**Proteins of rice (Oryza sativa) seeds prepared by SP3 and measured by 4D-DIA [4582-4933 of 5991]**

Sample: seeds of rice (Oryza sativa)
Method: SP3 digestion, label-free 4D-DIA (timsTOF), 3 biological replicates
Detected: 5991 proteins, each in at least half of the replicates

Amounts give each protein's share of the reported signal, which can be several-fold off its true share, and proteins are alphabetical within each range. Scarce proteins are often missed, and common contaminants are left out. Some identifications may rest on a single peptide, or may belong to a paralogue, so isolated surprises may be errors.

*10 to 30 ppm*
4-coumarate--CoA ligase-like 1 (4CLL1) [Q0DV32]; Acyl-CoA-binding domain-containing protein 4 (ACBP4) [A3AYR1]; Autophagy protein 5 (ATG5) [Q6ZGL4]; DNA-damage repair protein DRT111 (B1074C08.8) [A0A0P0V3H9]; Amine oxidase (B7EQP9); Beta-glucosidase 24 (BGLU24) [Q5Z9Z0]; Chitinase 5 (Cht5) [Q7Y1Z0]; Beta-fructofuranosidase, insoluble isoenzyme 2 (CIN2) [Q0JDC5]; Ubiquinone biosynthesis O-methyltransferase, mitochondrial (COQ3) [A0A0N7KLJ6]; 2-methoxy-6-polyprenyl-1,4-benzoquinol methylase, mitochondrial (COQ5) [Q5JNC0]; Cytochrome c oxidase subunit 3 (cox3) [Q2F8Y5]; Cytochrome c oxidase subunit 5C (COX5C) [Q9SXX7]; Calcium-dependent protein kinase 15 (CPK15) [Q6I587]; Ent-kaurene oxidase 2 (CYP701A6) [Q5Z5R4]; Allene oxide synthase 2 (CYP74A2) [Q7XYS3]; Protein ETHYLENE-INSENSITIVE 2 (EIN2) [Q0D8I9]; Fatty acid amide hydrolase (FAAH) [Q0JFH7]; Polycomb group protein FIE1 (FIE2) [Q6ZJX0]; Glucosamine inositolphosphorylceramide transferase 1 (GINT1) [Q53WK1]; Glutamine synthetase cytosolic isozyme 1-2 (GLN1-2) [P14654]; Histone deacetylase 1 (HDAC1) [Q7Y0Y8]; Heme oxygenase 1, chloroplastic (HO1) [Q69XJ4]; Probable homogentisate phytyltransferase 2, chloroplastic (HPT2) [Q0D576].
Hexokinase-8 (HXK8) [Q1WM15]; Os03g0355200 protein (LOC_Os03g23909) [Q10LA2]; Os11g0293300 protein (LOC_Os11g18830) [Q53MI2]; MDR-like ABC transporter (mdr8) [Q7FMW3]; Mediator of RNA polymerase II transcription subunit 17 (MED17) [B9GEH1]; Protein MAO HUZI 4, chloroplastic (MHZ4) [Q5ZEG0]; Mitogen-activated protein kinase 5 (MPK5) [Q10N20]; Magnesium transporter MRS2-C (MRS2-C) [Q0JBZ6]; Probable protein NAP1 (NAP1) [Q6ZBH9]; Sodium/calcium exchanger NCL1 (NCL1) [Q5QNI2]; At4g15545-like C-terminal domain-containing protein (OJ1174_H11.9) [Q6AVA4]; Os03g0190800 protein (OJ1217B09.20) [A0A0P0VU55]; Ethylene-inducible CTR1-like protein kinase (OJ1226_A12.16) [A0A0P0WZF7]; Uncharacterized protein (OJ1288_C01.29) [Q654W3]; 30S ribosomal protein S9 (OJ1477_F01.110-2) [A0A0P0XA73]; Nuclear protein-like (Os01g0101600) [Q0JRH1]; Os01g0219000 protein (Os01g0219000) [A0A0P0UZW7]; ER6 protein (Os01g0303800) [A0A8J8XI30]; Os01g0337600 protein (Os01g0337600) [Q5Z8F2]; Os01g0527400 protein (Os01g0527400) [Q0JM86]; Os01g0534800 protein (Os01g0534800) [A0A0P0V3P8]; Os01g0606133 protein (Os01g0606133) [A0A0P0V505]; Membrane-associated salt-inducible protein-like (Os01g0616600) [A0A0P0V592].
Ribosomal RNA-processing protein 40 (Os01g0661400) [A0A0P0V6C1]; Os01g0674100 protein (Os01g0674100) [A0A0P0V6F3]; cytidine deaminase (Os01g0712700) [A0A9K3Y713]; tryptophan--tRNA ligase (Os01g0743400) [A0A0P0V819]; non-specific serine/threonine protein kinase (Os01g0750600) [A0A8J8YI57]; Calcium-binding protein (Os01g0754500) [A0A9K3Y7N4]; Os01g0833800 protein (Os01g0833800) [A0A0P0VA90]; Probable mannose-1-phosphate guanylyltransferase 2 (Os01g0847200) [Q941T9]; Reticulon-like protein (Os01g0851300) [A2ZZL8]; Putative ataxin-3 homolog (Os01g0851400) [Q8LQ36]; Probable magnesium transporter (Os01g0882300) [A0A0P0VBF2]; Os01g0907300 protein (Os01g0907300) [A0A0P0VBV8]; Os01g0934700 protein (Os01g0934700) [A0A8J8Y6W5]; Os01g0963300 protein (Os01g0963300) [A0A0P0VD62]; Os02g0110400 protein (Os02g0110400) [B9F1S2]; Os02g0117200 protein (Os02g0117200) [A0A5S6R700]; Os02g0123400 protein (Os02g0123400) [A0A0P0VE89]; glutaminase (Os02g0130100) [A3A2S3]; Os02g0152600 protein (Os02g0152600) [A0A0P0VEW0]; Os02g0167000 protein (Os02g0167000) [A0A0P0VFA8]; Os02g0174200 protein (Os02g0174200) [Q0E3H7]; Os02g0202250 protein (Os02g0202250) [A0A0P0VG25]; Os02g0312700 protein (Os02g0312700) [A0A0P0VI54].
Os02g0526500 protein (Os02g0526500) [C7IY57]; Os02g0549200 protein (Os02g0549200) [A0A0P0VK48]; Lysine--tRNA ligase (Os02g0623500) [A0A0N7KFQ1]; Thioredoxin M1, chloroplastic (Os02g0639900) [Q6H7E4]; Enoyl-CoA hydratase (Os02g0654100) [B9F1F2]; Os02g0718000 protein (Os02g0718000) [Q0DY37]; Microtubule-associated protein MAP65-1a (Os02g0720200) [Q0DY24]; Os02g0741500 protein (Os02g0741500) [Q6Z7R9]; isoleucine--tRNA ligase (Os02g0778200) [A0A0P0VQN3]; Os02g0831300 protein (Os02g0831300) [A0A0P0VRL8]; Os03g0102100 protein (Os03g0102100) [A0A8J8XW77]; Os03g0157300 protein (Os03g0157300) [Q0DV11]; Os03g0159100 protein (Os03g0159100) [A0A8J8YDY9]; Os03g0172000 protein (Os03g0172000) [A3AEL5]; Os03g0189400 protein (Os03g0189400) [Q0DUF2]; Os03g0292200 protein (Os03g0292200) [A0A0P0VWD2]; Expressed protein (Os03g0387800) [Q0DRG3]; Elongation factor G, mitochondrial (Os03g0565500) [Q9FE64]; Purple acid phosphatase (Os03g0568900) [Q0DQR1]; Os03g0628800 protein (Os03g0628800) [A0A8J8XJA3]; Os03g0646400 protein (Os03g0646400) [A0A8J8Y2X3]; Os03g0661600 protein (Os03g0661600) [A3AL39]; Os03g0698350 protein (Os03g0698350) [A0A0P0W280].
Os03g0715500 protein (Os03g0715500) [Q0DP47]; Os03g0717000 protein (Os03g0717000) [A3AM36]; Os03g0735900 protein (Os03g0735900) [A0A0P0W305]; Os03g0760600 protein (Os03g0760600) [B9F5T9]; OSJNBb0085F13.13 protein (Os04g0107500) [A0A0P0W5X8]; Os04g0298600 protein (Os04g0298600) [A0A0P0W8B1]; Branchpoint-bridging protein (Os04g0385700) [A0A0P0W9E9]; Os04g0432600 protein (Os04g0432600) [B9FF93]; Os04g0459000 protein (Os04g0459000) [A0A0P0WBD9]; OSJNBa0089K21.3 protein (Os04g0470300) [B9FFN0]; OSJNBb0039L24.13 protein (Os04g0533300) [A3AVV7]; OSJNBa0035M09.9 protein (Os04g0606500) [A0A0P0WEI4]; OSJNBa0035M09.17 protein (Os04g0607000) [A0A0P0WEI8]; DNA 5'-3' helicase (Os05g0144800) [B9FME3]; ATPase (Os05g0150300) [B9FMH3]; GDSL lipase/acylhydrolase (Os05g0159200) [A0A0P0WII6]; Os05g0168700 protein (Os05g0168700) [B9FMP1]; Os05g0365500 protein (Os05g0365500) [Q0DIT3]; Ribosomal protein (Os05g0388500) [B9FPD8]; RNA polymerase II C-terminal domain phosphatase-like (Os05g0390500) [B9FPE5]; DNA-directed RNA polymerase subunit (Os05g0400700) [A0A0P0WLZ8]; Amidophosphoribosyltransferase (Os05g0430800) [Q0DHY3]; Os05g0465100 protein (Os05g0465100) [B9FJJ6].
Os06g0105900 protein (Os06g0105900) [A0A0P0WS37]; GFA2 (Os06g0116800) [A0A0P0WRM5]; Os06g0150100 protein (Os06g0150100) [A0A0P0WT35]; Serine/threonine-protein phosphatase (Os06g0164100) [Q0DEA8]; Os06g0168500 protein (Os06g0168500) [A0A0P0WSV5]; Glycosyltransferase (Os06g0289900) [A3CA23]; Os06g0297800 protein (Os06g0297800) [Q5Z6I4]; Thioredoxin reductase NTRA (Os06g0327300) [Q69PS6]; EREBP-4 like protein (Os06g0560400) [Q0DBJ0]; 26S proteasome regulatory particle triple-A ATPase subunit4 (Os06g0607800) [A3BDF5]; Os06g0647400 protein (Os06g0647400) [A0A0P0WZP6]; Transcription initiation factor TFIID subunit 5 (Os06g0649500) [A0A0P0WZB6]; Peptidyl-prolyl cis-trans isomerase (Os06g0670500) [Q0DA80]; C2H2 zinc-finger protein (Os06g0698859) [A0A0P0X0G0]; Os06g0704500 protein (Os06g0704500) [A3BF68]; Clathrin light chain 2 (Os06g0731800) [Q5Z402]; Os07g0124600 protein (Os07g0124600) [A0A0P0X1Y7]; Os07g0158300 protein (Os07g0158300) [B7EDE7]; Os07g0189700 protein (Os07g0189700) [Q69L34]; Os07g0189800 protein (Os07g0189800) [Q0D824]; Os07g0227800 protein (Os07g0227800) [B9FW92]; Os07g0438500 protein (Os07g0438500) [A0A0P0X5V3]; Os07g0467200 protein (Os07g0467200) [A3BJJ6].
Os07g0516900 protein (Os07g0516900) [A0A0N7KNJ2]; Probable 6-phosphogluconolactonase 2 (Os07g0604000) [Q6Z4H0]; Acidic leucine-rich nuclear phosphoprotein 32-related protein 1 (Os07g0607800) [Q6YSF3]; Os07g0618600 protein (Os07g0618600) [A0A0P0X8Q9]; Beta-amylase (Os07g0667100) [A0A0P0XA34]; cysteine dioxygenase (Os08g0133700) [A0A0P0XBC2]; 27k vesicle-associated membrane protein-associated protein (Os08g0155100) [A0A0P0XC66]; DEAD-box ATP-dependent RNA helicase 42 (Os08g0159900) [Q84UQ1]; Phosphopantothenate--cysteine ligase 2 (Os08g0176100) [Q0J7N5]; Os08g0369700 protein (Os08g0369700) [A0A0P0XF32]; Os08g0410500 protein (Os08g0410500) [A0A0N7KPU5]; AER (Os08g0562500) [A0A0P0XIY9]; Os09g0396300 protein (Os09g0396300) [A0A0P0XM97]; Oryzain gamma chain (Os09g0442300) [P25778]; Bromodomain protein 103-like (Os09g0515100) [A0A0P0XPF1]; Translation initiation factor IF-2, mitochondrial (Os09g0515500) [A0A0P0XQ60]; Vacuolar protein sorting-associated protein (Os09g0529700) [A0A0P0XQU3]; Os09g0553900 protein (Os09g0553900) [A0A0P0XR80]; Os10g0456500 protein (Os10g0456500) [B9G626]; Os10g0485100 protein (Os10g0485100) [A0A5S6R9L7]; Os10g0533900 protein (Os10g0533900) [B9G6R2]; Os10g0546600 protein (Os10g0546600) [A0A8J8XZA4]; Os10g0579600 protein (Os10g0579600) [Q0IVB9].
Ankyrin protein (Os10g0580700) [A3C7Q1]; Os11g0240900 protein (Os11g0240900) [A0A0N7KSP3]; Os11g0641300 protein (Os11g0641300) [A0A0P0Y4M4]; peptidylprolyl isomerase (Os12g0145500) [B9GBV5]; Pyruvate kinase 2, cytosolic (Os12g0145700) [Q2QXR8]; O-phosphoserine phosphohydrolase (Os12g0502400) [B9GDA6]; Os12g0548200 protein (Os12g0548200) [Q0IMS6]; Os12g0566000 protein (Os12g0566000) [A0A8J8XJ14]; Os12g0609500 protein (Os12g0609500) [A0A8J8XMH3]; Uncharacterized protein (OSJNBa0010I09.10) [Q10DF2]; Hydrogenase (OSJNBa0069E14.4) [A0A5S6R6W8]; OSJNBb0006L01.10 protein (OSJNBb0006L01.10) [A0A5S6R8Q4]; RNA polymerase II transcription factor B subunit 2 (OSJNBb0017I01.15) [A0A0P0WGE9]; TRUD domain-containing protein (OSJNBb0108E17.14) [A0A0P0WPF6]; Phospholipase/carboxylesterase/thioesterase domain-containing protein (OsJ_00575) [A0A8J8XNC0]; 5'-nucleotidase domain-containing protein 4 (OsJ_01113) [B9EUP7]; Uncharacterized protein (OsJ_04157) [A2ZZT6]; Titin-like (OsJ_05250) [B9F2A1]; peptidylprolyl isomerase (OsJ_05815) [B9F3X4]; Uncharacterized protein (OsJ_06910) [A3A7D3]; Chloride channel protein (OsJ_07147) [B9F0K6]; Uncharacterized protein (OsJ_07543) [B9F141]; Ubiquitin carboxyl-terminal hydrolase (OsJ_07774) [B9F1F4].
Amino acid transporter transmembrane domain-containing protein (OsJ_08666) [A3AC49]; GAE domain-containing protein (OsJ_08775) [B9F439]; ENTH domain-containing protein (OsJ_08790) [A3ACG9]; Protein kinase domain-containing protein (OsJ_09492) [A3AEC2]; USP domain-containing protein (OsJ_09540) [B9FBI1]; Conserved oligomeric Golgi complex subunit 6 (OsJ_09988) [B9F6B2]; Protein kinase domain-containing protein (OsJ_10272) [B9F785]; Guanosine nucleotide diphosphate dissociation inhibitor (OsJ_10849) [B9F8G3]; SEC7 domain-containing protein (OsJ_12011) [B9FA64]; Uncharacterized protein (OsJ_12783) [A3AN72]; Uncharacterized protein (OsJ_13694) [A3AQN8]; Uncharacterized protein (OsJ_13844) [A0A8J8YEK1]; DNA/RNA-binding protein Alba-like domain-containing protein (OsJ_14829) [A0A8J8XER1]; Uncharacterized protein (OsJ_14869) [B9FF97]; Uncharacterized protein (OsJ_16094) [A3AX84]; N-acetyltransferase domain-containing protein (OsJ_16314) [A3AXS9]; Uncharacterized protein (OsJ_16459) [B9FCW9]; Peroxisomal membrane protein PEX14 (OsJ_16773) [B9FK02]; Uncharacterized protein (OsJ_17340) [B9FI06]; Peptidase A1 domain-containing protein (OsJ_18491) [B9FID3]; TRUD domain-containing protein (OsJ_19147) [B9FL21]; alpha,alpha-trehalose-phosphate synthase (UDP-forming) (OsJ_19222) [B9FL59]; Syntaxin of plants 41 (OsJ_19908) [B9FR77].
non-specific serine/threonine protein kinase (OsJ_20262) [B9FRQ0]; Transcription elongation factor SPT5 (OsJ_20538) [B9FS39]; Uncharacterized protein (OsJ_21451) [B9FTF9]; Uncharacterized protein (OsJ_21767) [B9FTV5]; 3-hydroxyisobutyrate dehydrogenase (OsJ_22354) [B9FQH3]; Uncharacterized protein (OsJ_22498) [A3BF08]; GCK domain-containing protein (OsJ_23150) [A3BGQ9]; Uncharacterized protein (OsJ_24219) [B9FX65]; Nuclear pore complex protein NUP214 (OsJ_25626) [B9FUY2]; Uncharacterized protein (OsJ_26072) [B9FZ46]; Serine/threonine-protein phosphatase (OsJ_27914) [Q6Z8N3]; Histone H2A/H2B/H3 domain-containing protein (OsJ_30423) [A3C1Q3]; Ubiquitin-like protease family profile domain-containing protein (OsJ_34895) [A0A8J8XUJ9]; Glutathione transferase (OsJ_35568) [B9GCD0]; Srp40 C-terminal domain-containing protein (OsJ_36857) [A3CJE4]; Transmembrane protein 18 (P0015C07.37-1) [A3BNU6]; Integral membrane protein-like (P0018C07.124) [A0A0P0X9T7]; Multidrug resistance protein 1 homolog (P0020E09.2) [A0A979HL79]; CTR1-like kinase kinase kinase (P0479H10.6-1) [Q67UL6]; Os07g0549800 protein (P0534A03.127) [A3BKY1]; protein-serine/threonine phosphatase (P0597G07.122) [A0A0P0XAF4]; Membrane protein COV-like (P0677H08.9-1) [A0A8J8Y4N3]; Adenylate kinase isoenzyme 6 homolog (P0710F09.137) [A0A0P0X507].
Probable protein arginine N-methyltransferase 3 (PRMT3) [A3BMN9]; ABC transporter G family member 5 (RCN1) [Q8H8V7]; Large ribosomal subunit protein uL2m (RPL2) [P92812]; Ubiquitin-ribosomal protein eS31z fusion protein (RPS27AA) [Q9ARZ9]; Soluble starch synthase 2-1, chloroplastic/amyloplastic (SSII-1) [Q7XE48]; FACT complex subunit SSRP1-A (SSRP1-A) [Q9LGR0]; Protein TIC 62, chloroplastic (TIC62) [Q10A77]; Triose phosphate/phosphate translocator TPT, chloroplastic (TPT) [Q9FTT3]; Probable E3 ubiquitin-protein ligase XBOS34 (XBOS34) [Q7XI08].

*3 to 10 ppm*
Acyl-CoA-binding domain-containing protein 5 (ACBP5) [Q10P83]; Serine/threonine-protein kinase BSK1-2 (BSK1-2) [Q336V9]; Calmodulin-3 (CAM3) [Q0JNL7]; Cellulose synthase A catalytic subunit 4 [UDP-forming] (CESA4) [Q5JN63]; Geranylgeranyl diphosphate reductase, chloroplastic (CHLP) [Q6Z2T6]; Armadillo repeat-containing protein LFR (LFR) [Q6YTW6]; Serine/threonine-protein phosphatase (LOC_Os03g44500) [Q10G19]; Anthranilate phosphoribosyltransferase (OJ1007_D04.17) [A0A0N7KEM3]; Phospholipase (OJ1111_B11.8) [A3AP96]; Erwinia chrysanthemi IndA protein homolog-like (OJ1134_H03.5-2) [A0A0P0XHD2]; UBX domain-containing protein (OJ1439_F07.4-1) [Q652B7]; Malic enzyme (OJ1457_D07.117) [B9FXC6]; Os07g0463400 protein (OJ1634_H04.119) [A0A0P0X6F7]; ARF GAP-like zinc finger-containing protein-like (OJ1720_F04.113) [A3BL67]; Leucine-rich repeat transmembrane protein kinase (OJ1743A09.16) [A0A8J8YA77]; Guanine nucleotide-exchange protein GEP2 (OJ1773_H01.101) [Q7XIK7]; Os01g0144100 protein (Os01g0144100) [A0A979HIW5]; Carboxypeptidase (Os01g0158200) [A0A0P0UYH9]; Os01g0168500 protein (Os01g0168500) [A0A0P0UYR2]; Os01g0169500 protein (Os01g0169500) [A0A0P0UYW3]; Os01g0172800 protein (Os01g0172800) [A2ZPS9]; DEAD-box ATP-dependent RNA helicase 25 (Os01g0618400) [Q5ZBH5]; Vacuolar protein sorting-associated protein 28 homolog (Os01g0781000) [Q7F3E8]; Os01g0928100 protein (Os01g0928100) [A0A0P0VC87]; Probable protein phosphatase 2C 11 (Os02g0180000) [Q6ETK3]; Os02g0578800 protein (Os02g0578800) [B9F0Q7]; Os02g0656500 protein (Os02g0656500) [A0A0P0VMJ0]; NHL repeat-containing protein (Os02g0730400) [A0A0P0VP49]; Os02g0782200 protein (Os02g0782200) [Q0DX09].
Os03g0194100 protein (Os03g0194100) [A3AF23]; Os03g0194600 protein (Os03g0194600) [A0A0P0VU65]; methionine--tRNA ligase (Os03g0209600) [B9F645]; Os03g0241200 protein (Os03g0241200) [A0A8J8Y351]; Os03g0288600 protein (Os03g0288600) [Q0DST8]; Os03g0300200 protein (Os03g0300200) [A0A8J8YRG0]; Os03g0717600 protein (Os03g0717600) [A3AM39]; Os03g0811700 protein (Os03g0811700) [B9F6X3]; Vacuolar protein sorting-associated protein 11 homolog (Os04g0382700) [B9FEU4]; OSJNBa0081C01.23 protein (Os04g0532100) [Q0JBH1]; OSJNBa0011F23.18 protein (Os04g0659300) [A3AY88]; Zinc finger CCCH domain-containing protein 31 (Os04g0665700) [Q7XPK1]; OSJNBb0017I01.13 protein (Os04g0679900) [B9FDB5]; Os04g0692100 protein (Os04g0692100) [B9FDS0]; Os05g0121000 protein (Os05g0121000) [A0A0P0WHN2]; DNA-directed RNA polymerase subunit (Os05g0151000) [A0A0P0WI29]; mannosyl-glycoprotein endo-beta-N-acetylglucosaminidase (Os05g0346500) [B9FH05]; Os05g0373400 protein (Os05g0373400) [A0A0P0WLG8]; Os05g0456925 protein (Os05g0456925) [A0A0P0WN65]; Os05g0474500 protein (Os05g0474500) [A0A0P0WNH2]; Os05g0540800 protein (Os05g0540800) [A0A0P0WQF1]; Integral membrane protein (Os05g0567800) [B9FLN5]; SPX domain-containing membrane protein Os06g0129400 (Os06g0129400) [Q658H5]; Trafficking protein particle complex subunit (Os06g0151300) [A0A0P0WSY4]; Os06g0160600 protein (Os06g0160600) [Q0DEC9]; Ribonucleoside-diphosphate reductase (Os06g0168600) [A0A0P0WTF8]; Os06g0704400 protein (Os06g0704400) [A0A0P0X0X5]; Os07g0109600 protein (Os07g0109600) [B9GDY4]; Os07g0122400 protein (Os07g0122400) [A0A0P0X1S1].
Photosystem I reaction center subunit psaK, chloroplastic (Os07g0148900) [Q0D8L4]; GDP-fucose protein O-fucosyltransferase 2 (Os07g0572600) [A0A0N7KNQ2]; 1-phosphatidylinositol-3-phosphate 5-kinase (Os08g0104700) [A0A0N7KP50]; Os08g0347500 protein (Os08g0347500) [A0A0P0XF80]; Os08g0486200 protein (Os08g0486200) [A0A0P0XH06]; Os08g0567200 protein (Os08g0567200) [A0A0P0XJ03]; Nodulation receptor kinase-like protein (Os09g0123300) [A0A0P0XKV1]; Os09g0326850 protein (Os09g0326850) [B9G2X1]; Os09g0386400 protein (Os09g0386400) [Q0J216]; Os09g0401600 protein (Os09g0401600) [Q0J1X9]; Os09g0498100 protein (Os09g0498100) [B9G4D6]; Uridine kinase (Os09g0505800) [A0A0P0XQ92]; Os09g0533300 protein (Os09g0533300) [Q0J033]; Os09g0567000 protein (Os09g0567000) [A0A0P0XR25]; Os10g0512700 protein (Os10g0512700) [B9G6L6]; 3-hydroxyisobutyryl-CoA hydrolase (Os12g0264500) [Q2QUG4]; Os12g0535900 protein (Os12g0535900) [A3CI27]; Protein OS-9 homolog (OS9) [Q67WM9]; Equilibrative nucleoside transporter 1 (OsENT1) [A0A5S6R7T3]; Putative alpha-L-arabinofuranosidase/beta-D-xylosidase isoenzyme ARA-I (OSJNBa0025P13.15) [Q94IY5]; Os03g0800500 protein (OSJNBa0052F07.9) [A0A0P0W4D9]; OSJNBa0063C18.8 protein (OSJNBa0063C18.8) [Q7FB26]; OSJNBa0065H10.10 protein (OSJNBa0065H10.10) [Q5CAF7]; Receptor-like serine/threonine-protein kinase (OSJNBb0041B22.109) [A0A0N7KNM7]; Plant heme peroxidase family profile domain-containing protein (OsJ_01847) [B9EWV6]; Pyridoxal phosphate homeostasis protein (OsJ_04770) [A0A8J8XI08]; Uncharacterized protein (OsJ_04950) [A3A211]; Uncharacterized protein (OsJ_05106) [A3A2E7]; non-specific serine/threonine protein kinase (OsJ_08723) [B9F414].
Uncharacterized protein (OsJ_17081) [B9FH60]; Profilin (OsJ_17760) [B9FNF7]; thioredoxin-dependent peroxiredoxin (OsJ_20444) [B9FRZ1]; ThiF family protein-like (OsJ_20829) [Q654M9]; Importin N-terminal domain-containing protein (OsJ_20950) [B9FSQ1]; Uncharacterized protein (OsJ_21075) [A0A8J8XMH4]; Uncharacterized protein (OsJ_21163) [A3BB83]; Heat-shock protein (OsJ_22372) [Q655N4]; Flavin-containing monooxygenase (OsJ_22844) [B9FV67]; Peroxisomal ATPase PEX1 (OsJ_28250) [B9FYI2]; Uncharacterized protein (OsJ_28273) [A3BVR0]; alpha-L-fucosidase (OsJ_30048) [B9G4L9]; Uncharacterized protein (OsJ_32700) [B9G912]; Uncharacterized protein (OsJ_33116) [A0A8J8XM63]; phosphoribosylamine--glycine ligase (OsJ_35522) [B9GCA6]; Os07g0241800 protein (P0418E08.117) [B9FWC8]; Guanine nucleotide-exchange protein GEP2 (P0437H03.126) [Q7F8R6]; Os02g0742000 protein (P0585G03.15-1) [Q0DXN8]; RBR-type E3 ubiquitin transferase (P0666G10.134) [B9G214]; Cytochrome b6-f complex iron-sulfur subunit, chloroplastic (petC) [Q69S39]; U-box domain-containing protein 24 (PUB24) [Q10FT0]; Dihydroorotase, mitochondrial (PYRC) [Q0JJD1]; Rac-like GTP-binding protein 6 (RAC6) [Q6ZHA3]; Beta-1,2-xylosyltransferase RCN11 (RCN11) [Q6ZFH6]; Tricin synthase 1 (ROMT-15) [Q9XGP7]; Ribosomal protein S1 (rps1) [Q2F910].